Cricetulus griseus I79_016476, RNA helicase

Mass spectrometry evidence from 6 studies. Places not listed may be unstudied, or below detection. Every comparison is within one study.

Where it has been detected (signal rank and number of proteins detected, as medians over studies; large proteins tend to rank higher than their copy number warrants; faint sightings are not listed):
- CHO-K1GS cells — no. 1300 of 4700 (1 study)
- CHO-K1 cells — no. 1500 of 3700 (4 studies, 250 to 1900)

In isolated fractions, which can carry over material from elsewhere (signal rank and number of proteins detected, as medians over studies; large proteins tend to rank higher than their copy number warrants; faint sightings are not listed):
- CHO cells, culture medium — no. 380 of 1400 (1 study)
- CHO cells, subcellular fractions pooled — no. 990 of 4600 (1 study)

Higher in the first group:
- Chinese hamster ovary CHO-K1 cells; ArtB subunit (7.25 µg/ml, 4 h) vs buffer: 2.2x (n=4)